**VC_0892 (Chemotaxis protein PomA), Vibrio cholerae**

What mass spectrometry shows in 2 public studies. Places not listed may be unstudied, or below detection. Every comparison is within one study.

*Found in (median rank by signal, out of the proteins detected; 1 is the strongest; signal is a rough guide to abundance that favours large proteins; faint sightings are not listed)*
- cultured cells | no. 950 of 2200 (1 study)

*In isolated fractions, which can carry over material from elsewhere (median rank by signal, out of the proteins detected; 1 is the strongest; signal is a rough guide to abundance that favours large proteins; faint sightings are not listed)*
- cultured cells, membranes | no. 490 of 1700 (1 study)

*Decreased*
- Vibrio cholerae cells; luxO and hapR double knockout vs luxO knockout: 1.5-fold (n=4)